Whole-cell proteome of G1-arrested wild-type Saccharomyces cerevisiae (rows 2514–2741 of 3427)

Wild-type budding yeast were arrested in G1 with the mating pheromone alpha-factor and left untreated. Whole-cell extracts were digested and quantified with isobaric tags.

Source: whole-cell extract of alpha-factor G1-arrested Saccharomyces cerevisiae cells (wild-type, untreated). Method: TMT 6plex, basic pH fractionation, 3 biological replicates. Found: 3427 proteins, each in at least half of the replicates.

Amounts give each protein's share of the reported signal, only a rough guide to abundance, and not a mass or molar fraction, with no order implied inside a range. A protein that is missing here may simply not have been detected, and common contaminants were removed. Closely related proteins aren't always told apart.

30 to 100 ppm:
* AAD16 Putative aryl-alcohol dehydrogenase AAD16 [Q02895]
* AIM36 Altered inheritance of mitochondria protein 36, mitochondrial [Q03798]
* ALD2 Aldehyde dehydrogenase [NAD(P)+] 1 [P47771]
* ALG2 Alpha-1,3/1,6-mannosyltransferase ALG2 [P43636]
* AMS1 Alpha-mannosidase [P22855]
* ARG2 Amino-acid acetyltransferase, mitochondrial [P40360]
* ATG18 Autophagy-related protein 18 [P43601]
* ATP15 ATP synthase subunit epsilon, mitochondrial [P21306]
* BDP1 Transcription factor TFIIIB component B'' [P46678]
* BIK1 Nuclear fusion protein BIK1 [P11709]
* BRE2 COMPASS component BRE2 [P43132]
* BYE1 Transcription factor BYE1 [P36106]
* CAF16 CCR4-associated factor 16 [P43569]
* CHO1 CDP-diacylglycerol--serine O-phosphatidyltransferase [P08456]
* CHS5 Chitin biosynthesis protein CHS5 [Q12114]
* CHZ1 Histone H2A.Z-specific chaperone CHZ1 [P40019]
* CNA1 Serine/threonine-protein phosphatase 2B catalytic subunit A1 [P23287]
* COX15 Heme A synthase COX15 [P40086]
* CRC1 Mitochondrial carnitine carrier [Q12289]
* CSN12 Cop9 signalosome complex subunit 12 [P47130]
* CUS2 Cold sensitive U2 snRNA suppressor 2 [P53830]
* CYC2 Cytochrome c mitochondrial import factor CYC2 [P38909]
* CYR1 Adenylate cyclase [P08678]
* DAD2 DASH complex subunit DAD2 [P36162]
* DCP1 mRNA-decapping enzyme subunit 1 [Q12517]
* DIG2 Down-regulator of invasive growth 2 [Q03373]
* EAF1 Chromatin modification-related protein EAF1 [Q06337]
* EDC1 Enhancer of mRNA-decapping protein 1 [P53080]
* ELF1 Transcription elongation factor 1 [P36053]
* EMP24 Endosomal protein P24B [P32803]
* FLC3 Putative flavin carrier protein 3 [P53121]
* FMP40 Protein adenylyltransferase SelO, mitochondrial [Q08968]
* FOX2 Peroxisomal hydratase-dehydrogenase-epimerase [Q02207]
* FZF1 Zinc finger protein FZF1 [P32805]
* GCN5 Histone acetyltransferase GCN5 [Q03330]
* GDS1 Protein GDS1 [P41913]
* GND2 6-phosphogluconate dehydrogenase, decarboxylating 2 [P53319]
* GPN3 GPN-loop GTPase 3 [Q06543]
* HEM4 Uroporphyrinogen-III synthase [P06174]
* HRR25 Casein kinase I homolog HRR25 [P29295]
* IES2 Ino eighty subunit 2 [P40154]
* IES3 Ino eighty subunit 3 [Q12345]
* IFA38 Very-long-chain 3-oxoacyl-CoA reductase [P38286]
* IRA1 Inhibitory regulator protein IRA1 [P18963]
* ISM1 Isoleucine--tRNA ligase, mitochondrial [P48526]
* IVY1 Protein IVY1 [Q04934]
* KCC4 Probable serine/threonine-protein kinase KCC4 [P25389]
* KIN4 Serine/threonine-protein kinase KIN4 [Q01919]
* LAG2 Cullin-associated NEDD8-dissociated protein 1 homolog [Q92325]
* LTO1 Protein LTO1 [P53846]
* MAK10 N-alpha-acetyltransferase 35, NatC auxiliary subunit [Q02197]
* MET13 Methylenetetrahydrofolate reductase 2 [P53128]
* MET18 DNA repair/transcription protein MET18/MMS19 [P40469]
* MMS21 E3 SUMO-protein ligase MMS21 [P38632]
* MMT2 Mitochondrial metal transporter 2 [Q08970]
* MNN1 Alpha-1,3-mannosyltransferase MNN1 [P39106]
* MNT3 Alpha-1,3-mannosyltransferase MNT3 [P40549]
* MRC1 Mediator of replication checkpoint protein 1 [P25588]
* MRPL23 Large ribosomal subunit protein uL13m [Q12487]
* MRS6 Rab proteins geranylgeranyltransferase component A [P32864]
* MSN4 Zinc finger protein MSN4 [P33749]
* MSO1 Protein MSO1 [P53604]
* MSS11 Transcription activator MSS11 [Q03825]
* MTW1 Kinetochore-associated protein MTW1 [P39731]
* MUK1 Protein MUK1 [Q02866]
* MYO4 Myosin-4 [P32492]
* MZM1 Mitochondrial zinc maintenance protein 1, mitochondrial [Q03429]
* NAF1 H/ACA ribonucleoprotein complex non-core subunit NAF1 [P53919]
* NAT5 N-alpha-acetyltransferase NAT5 [Q08689]
* NBP2 NAP1-binding protein 2 [Q12163]
* NGL2 RNA exonuclease NGL2 [Q03264]
* NMD5 Nonsense-mediated mRNA decay protein 5 [P46970]
* NOP8 60S ribosome subunit biogenesis protein NOP8 [Q08287]
* NUP42 Nucleoporin NUP42 [P49686]
* NUP85 Nucleoporin NUP85 [P46673]
* OCH1 Initiation-specific alpha-1,6-mannosyltransferase [P31755]
* OM14 Mitochondrial outer membrane protein OM14 [P38325]
* PAL1 Protein PAL1 [Q05518]
* PAP2 Poly(A) RNA polymerase protein 2 [P53632]
* PEP5 E3 ubiquitin-protein ligase PEP5 [P12868]
* PET54 Protein PET54 [P10834]
* PGC1 Phosphatidylglycerol phospholipase C [Q08959]
* PIH1 Protein interacting with Hsp90 1 [P38768]
* POP1 Ribonucleases P/MRP protein subunit POP1 [P41812]
* PRI2 DNA primase large subunit [P20457]
* PRP28 Pre-mRNA-splicing ATP-dependent RNA helicase PRP28 [P23394]
* PSK2 Serine/threonine-protein kinase PSK2 [Q08217]
* PSR1 Phosphatase PSR1 [Q07800]
* PXP2 Peroxisomal protein 2 [P47148]
* PYK2 Pyruvate kinase 2 [P52489]
* RDH54 DNA repair and recombination protein RDH54 [P38086]
* REP1 Partitioning protein REP1 [P03871]
* RIM11 Serine/threonine-protein kinase RIM11/MSD1 [P38615]
* RIT1 tRNA A64-2'-O-ribosylphosphate transferase [P23796]
* RLF2 Chromatin assembly factor 1 subunit A [Q12495]
* RNH70 RNA exonuclease 1 [P53331]
* ROX3 Mediator of RNA polymerase II transcription subunit 19 [P25046]
* RPF1 Ribosome production factor 1 [P38805]
* RPL9A Large ribosomal subunit protein uL6A [P05738]
* RPM2 Ribonuclease P protein component, mitochondrial [Q02773]
* RPP1 Ribonuclease P/MRP protein subunit RPP1 [P38786]
* RSC1 Chromatin structure-remodeling complex subunit RSC1 [P53236]
* RSM18 Small ribosomal subunit protein bS18m [P40033]
* RTT10 tRNA (34-2'-O)-methyltransferase regulator RTT10 [Q08924]
* SAF1 SCF-associated factor 1 [P38352]
* SCJ1 DnaJ-related protein SCJ1 [P25303]
* SCM3 Protein SCM3 [Q12334]
* SHO1 High osmolarity signaling protein SHO1 [P40073]
* SHY1 Cytochrome oxidase assembly protein SHY1 [P53266]
* SIC1 Protein SIC1 [P38634]
* SIN4 Mediator of RNA polymerase II transcription subunit 16 [P32259]
* SKI7 Superkiller protein 7 [Q08491]
* SKN1 Beta-glucan synthesis-associated protein SKN1 [P33336]
* SLD5 DNA replication complex GINS protein SLD5 [Q03406]
* SMD1 Small nuclear ribonucleoprotein Sm D1 [Q02260]
* SNC1 Synaptobrevin homolog 1 [P31109]
* SNU23 23 kDa U4/U6.U5 small nuclear ribonucleoprotein component [Q12368]
* SNU66 66 kDa U4/U6.U5 small nuclear ribonucleoprotein component [Q12420]
* SPC29 Spindle pole component 29 [P33419]
* SPC97 Spindle pole body component SPC97 [P38863]
* SPE1 Ornithine decarboxylase [P08432]
* SPT2 Protein SPT2 [P06843]
* SQS1 Protein SQS1 [P53866]
* SRO7 Lethal(2) giant larvae protein homolog SRO7 [Q12038]
* SSK1 Osmolarity two-component system protein SSK1 [Q07084]
* SSU72 RNA polymerase II subunit A C-terminal domain phosphatase SSU72 [P53538]
* SUS1 SAGA complex subunit SUS1 [Q6WNK7]
* TAH18 NADPH-dependent diflavin oxidoreductase 1 [Q12181]
* TKL2 Transketolase 2 [P33315]
* TMC1 AN1-type zinc finger protein TMC1 [Q08422]
* TOD6 Transcriptional regulatory protein TOD6 [P34219]
* TOM22 Mitochondrial import receptor subunit TOM22 [P49334]
* TPO3 Polyamine transporter 3 [Q06451]
* UBX3 UBX domain-containing protein 3 [Q12229]
* UME6 Transcriptional regulatory protein UME6 [P39001]
* USA1 U1 SNP1-associating protein 1 [Q03714]
* UTP23 rRNA-processing protein UTP23 [Q12339]
* VID22 Vacuolar import and degradation protein 22 [Q05934]
* VID30 GID complex subunit 1 [P53076]
* VIR1 Protein virilizer [P53185]
* VPS74 Vacuolar protein sorting-associated protein 74 [Q06385]
* YAT1 Putative mitochondrial carnitine O-acetyltransferase [P80235]
* YCL049C Uncharacterized protein YCL049C [P25577]
* YER137C Uncharacterized protein YEL137C [P40083]
* YGL117W Uncharacterized protein YGL117W [P53133]
* YGL140C Uncharacterized membrane protein YGL140C [P53120]
* YGL159W Uncharacterized protein YGL159W [P53110]
* YGL185C Putative 2-hydroxyacid dehydrogenase YGL185C [P53100]
* YHR122W MIP18 family protein YHR122W [P38829]
* YKL075C Uncharacterized protein YKL075C [P36083]
* YLR149C Uncharacterized protein YLR149C [Q99296]
* YML096W Asparagine synthetase domain-containing protein YML096W [Q04489]
* YND1 Golgi apyrase [P40009]
* YNR066C Uncharacterized membrane glycoprotein YNR066C [P53752]
* YOR022C Probable phospholipase YOR022C, mitochondrial [Q12204]
* YPK3 Serine/threonine-protein kinase YPK3 [P38070]
* YPL077C Uncharacterized protein YPL077C [Q02831]
* YPL229W Uncharacterized protein YPL229W [Q99395]
* YPL247C WD repeat-containing protein YPL247C [Q12523]
* YTA6 Probable 26S proteasome subunit YTA6 [P40328]

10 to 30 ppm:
* AIM34 Altered inheritance of mitochondria protein 34, mitochondrial [Q03673]
* ASG1 Activator of stress genes 1 [P40467]
* ATP10 Mitochondrial ATPase complex subunit ATP10 [P18496]
* ATP6 ATP synthase subunit a [P00854]
* BEM1 Bud emergence protein 1 [P29366]
* BUD20 Bud site selection protein 20 [Q08004]
* CEP3 Centromere DNA-binding protein complex CBF3 subunit B [P40969]
* DCG1 Protein DCG1 [P32460]
* DPP1 Diacylglycerol pyrophosphate phosphatase 1 [Q05521]
* DTD1 D-aminoacyl-tRNA deacylase [Q07648]
* EBS1 Nonsense-mediated mRNA decay factor EBS1 [Q03466]
* ENV7 Serine/threonine-protein kinase ENV7 [Q12003]
* FAB1 1-phosphatidylinositol 3-phosphate 5-kinase FAB1 [P34756]
* FRE7 Ferric/cupric reductase transmembrane component 7 [Q12333]
* GLE1 mRNA export factor GLE1 [Q12315]
* GSY1 Glycogen [starch] synthase isoform 1 [P23337]
* HTZ1 Histone H2A.Z [Q12692]
* KIN28 Serine/threonine-protein kinase KIN28 [P06242]
* LSM7 LSM complex subunit LSM7 [P53905]
* MHT1 Homocysteine S-methyltransferase 1 [Q12525]
* MNL2 Putative endoplasmic reticulum mannosidase MNL2 [Q12205]
* MNN11 Probable alpha-1,6-mannosyltransferase MNN11 [P46985]
* MRPL49 Large ribosomal subunit protein bL21m [P40858]
* MUD1 U1 small nuclear ribonucleoprotein A [P32605]
* NPR1 Nitrogen permease reactivator protein [P22211]
* NYV1 Vacuolar v-SNARE NYV1 [Q12255]
* ORC1 Origin recognition complex subunit 1 [P54784]
* PDP3 NuA3 HAT complex component PDP3 [Q06188]
* PEX13 Peroxisomal membrane protein PEX13 [P80667]
* PEX22 Peroxisome assembly protein 22 [P39718]
* PGD1 Mediator of RNA polymerase II transcription subunit 3 [P40356]
* PLP1 Phosducin-like protein 1 [Q04004]
* POF1 Nicotinamide mononucleotide adenylyltransferase [P25576]
* POP2 Poly(A) ribonuclease POP2 [P39008]
* POP3 Ribonucleases P/MRP protein subunit POP3 [P53833]
* POP7 Ribonucleases P/MRP protein subunit POP7 [P38291]
* POX1 Acyl-coenzyme A oxidase [P13711]
* PPG1 Serine/threonine-protein phosphatase PP2A-like PPG1 [P32838]
* PPM1 Leucine carboxyl methyltransferase 1 [Q04081]
* PRP40 Pre-mRNA-processing protein PRP40 [P33203]
* PRR1 Serine/threonine-protein kinase PRR1 [P28708]
* PRS2 Ribose-phosphate pyrophosphokinase 2 [P38620]
* RAV2 Regulator of V-ATPase in vacuolar membrane protein 2 [Q03956]
* RIB5 Riboflavin synthase [P38145]
* RMD9 RNA-binding protein RMD9, mitochondrial [P53140]
* RNA14 mRNA 3'-end-processing protein RNA14 [P25298]
* RNT1 Ribonuclease 3 [Q02555]
* ROY1 Non-SCF-type F-box protein ROY1 [Q04847]
* RPL7B Large ribosomal subunit protein uL30B [Q12213]
* RPN14 26S proteasome regulatory subunit RPN14 [P53196]
* RSB1 Sphingoid long-chain base transporter RSB1 [Q08417]
* RTC5 Restriction of telomere capping protein 5 [Q12108]
* RTK1 Probable serine/threonine-protein kinase RTK1 [Q12100]
* RXT3 Transcriptional regulatory protein RXT3 [Q07458]
* SEC8 Exocyst complex component SEC8 [P32855]
* SIR2 NAD-dependent histone deacetylase SIR2 [P06700]
* SLM2 Phosphatidylinositol 4,5-bisphosphate-binding protein SLM2 [P53955]
* SMF3 Iron transporter SMF3 [Q12078]
* SNX3 Sorting nexin-3 [Q08826]
* TAP42 Type 2A phosphatase-associated protein 42 [Q04372]
* TFC6 Transcription factor tau 91 kDa subunit [Q06339]
* TRE1 Uncharacterized protein TRE1 [Q08919]
* UFE1 Syntaxin UFE1 [P41834]
* WIP1 Inner kinetochore subunit WIP1 [Q2V2P8]
* YAP3 AP-1-like transcription factor YAP3 [P38749]
* YER130C Zinc finger protein YER130C [P39959]
* YFH1 Frataxin homolog, mitochondrial [Q07540]
* YRB30 Ran-specific GTPase-activating protein 30 [P53107]